Thr-Tyr

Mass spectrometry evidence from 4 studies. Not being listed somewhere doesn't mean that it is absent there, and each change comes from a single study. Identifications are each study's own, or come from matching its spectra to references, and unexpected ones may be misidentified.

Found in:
* cultured cells (Eggerthella lenta) [1 study]
* cultured cells (Fusobacterium nucleatum) [1 study]
* jejunum lumen (Homo sapiens) [1 study]
* intestinal lumen (Homo sapiens) [1 study]
* stool (Homo sapiens) [1 study]
* cultured cells (Veillonella parvula) [1 study]
* feces (microbial community with Homo sapiens) [1 study]

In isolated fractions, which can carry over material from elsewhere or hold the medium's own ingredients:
* cultured cells, culture medium (Veillonella parvula) [1 study]